Title: Nucleoside diphosphate kinase (Gm20390), Mus musculus [E9PZF0]

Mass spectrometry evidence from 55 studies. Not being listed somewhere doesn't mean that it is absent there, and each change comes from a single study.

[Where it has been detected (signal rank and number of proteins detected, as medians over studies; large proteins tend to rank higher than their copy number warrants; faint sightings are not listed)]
* Th2 cells  rank 32 of 7100 (1 study)
* posterior presomitic mesoderm  rank 43 of 7400 (1 study)
* anterior presomitic mesoderm  rank 46 of 7500 (1 study)
* pancreatic epithelial cells  rank 46 of 5400 (1 study)
* somites  rank 55 of 7500 (1 study)
* blood progenitor cells  rank 75 of 8300 (1 study)
* pancreatic cancer cells  rank 93 of 7100 (1 study)
* osteoclasts  rank 77 of 3400 (1 study)
* AML12 cells  rank 100 of 4100 (1 study)
* MH22a cells  rank 130 of 6300 (1 study)
* distal colon  rank 140 of 6000 (1 study)
* heart infarct border zone  rank 100 of 2900 (1 study)
* ileum  rank 150 of 6100 (1 study)
* quadriceps muscle  rank 120 of 4000 (1 study)
* proximal colon  rank 150 of 5900 (1 study)
* ML-1 cells  rank 170 of 7000 (1 study)
* B cells  rank 180 of 7500 (1 study)
* muscle  rank 130 of 3500 (1 study)
* triceps brachii muscle  rank 100 of 2000 (1 study)
* thalamus  rank 240 of 8800 (1 study)
* kidney (Mus musculus with Mouse kidney parvovirus)  rank 130 of 2100 (1 study)
* lens fiber cells  rank 140 of 2300 (1 study)
* Hoxb8-derived macrophages  rank 200 of 4300 (1 study)
* colonic mucus  rank 120 of 1500 (1 study)
* motor cortex  rank 140 of 2100 (1 study)
* plantaris muscle  rank 58 of 300 (1 study)
* aorta  rank 150 of 1500 (3 studies, 150 to 350)
* Th17 cells  rank 330 of 6000 (1 study)
* reticulocytes  rank 210 of 2000 (1 study)
* KPK cells  rank 300 of 3700 (1 study)
* pancreatic ductal adenocarcinoma xenograft (Homo sapiens with Mus musculus)  rank 310 of 2800 (1 study)
* tendon  rank 280 of 2300 (1 study)
* skeletal muscle fibers  rank 320 of 1800 (1 study)
* olfactory bulb  rank 540 of 2800 (1 study)
* lineage-negative bone marrow cells  rank 660 of 4000 (1 study)
* N9 microglia  rank 830 of 6300 (1 study)
* efferent mesenteric lymph  rank 200 of 350 (1 study)
* KP-1 cells  rank 860 of 3600 (1 study)
* cortical astrocytes  rank 1200 of 6500 (1 study)
* NSC-34 cells  rank 1900 of 6300 (1 study)

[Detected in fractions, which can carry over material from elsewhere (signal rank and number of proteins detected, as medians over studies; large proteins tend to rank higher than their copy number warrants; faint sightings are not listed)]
* embryonic fibroblasts, cytoplasm  rank 37 of 2000 (1 study)
* iKras PDAC cells, OOPS organic phase  rank 81 of 2600 (1 study)
* E0771 LM2 cells, plasma membrane  rank 95 of 3300 (1 study)
* gastrocnemius muscle, soluble fraction  rank 110 of 4300 (1 study)
* pancreas, soluble fraction  rank 120 of 4000 (1 study)
* cultured cancer cell lines, extracellular vesicles  rank 75 of 1400 (1 study)
* embryonic fibroblasts, membranes  rank 180 of 3700 (1 study)
* MH-S cells, extracellular vesicles  rank 200 of 4300 (1 study)
* inferior colliculus, synaptosome-enriched P2 fraction  rank 220 of 4700 (1 study)
* 4T1 cells, extracellular vesicles  rank 150 of 1100 (1 study)
* K7M2 cells, extracellular vesicles  rank 140 of 700 (1 study)
* striatum, synaptosomes  rank 490 of 7800 (1 study)
* B16-F10 cells, extracellular vesicles  rank 210 of 1300 (1 study)
* brain, mitochondria  rank 280 of 2400 (1 study)
* iKras PDAC cells, RNA-bound proteins (OOPS interface)  rank 520 of 2200 (1 study)
* brain microvessels, microvascular fragments  rank 1100 of 9100 (1 study)
* brown adipose tissue, mitochondria  rank 800 of 4300 (1 study)
* embryonic stem cells, nucleus  rank 920 of 4900 (2 studies, 600 to 1200)

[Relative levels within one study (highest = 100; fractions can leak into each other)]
* kidney 100, liver 87, brain 39

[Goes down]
* intestinal epithelial cells isolated from the colon of mice; wild-type Citrobacter rodentium infection vs uninfected: 1.5-fold (n=2)

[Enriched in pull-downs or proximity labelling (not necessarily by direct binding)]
* anti-BMAL1, anti-CLOCK and control IgG chromatin pull-downs from crosslinked nuclear extracts of lung of adult C57BL/6N mice; BMAL1 pull-down vs control IgG: quantified only in Lung BMAL1 (n=4)

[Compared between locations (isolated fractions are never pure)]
* Mus musculus; kidney vs brain: 2.5-fold higher (n=2)
* Mus musculus; liver vs brain: 2.3-fold higher (n=2)

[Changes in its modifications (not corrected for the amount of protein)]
* S240 phosphorylation (E9PZF0): mouse Ba/F3 pro-B cells expressing JAK2; EPO vs untreated, wild-type JAK2: 1.8-fold higher (n=4)
* T94 phosphorylation (E9PZF0): mouse Ba/F3 pro-B cells expressing JAK2 V617F; MEK inhibitor vs DMSO: 2.6-fold higher (n=4)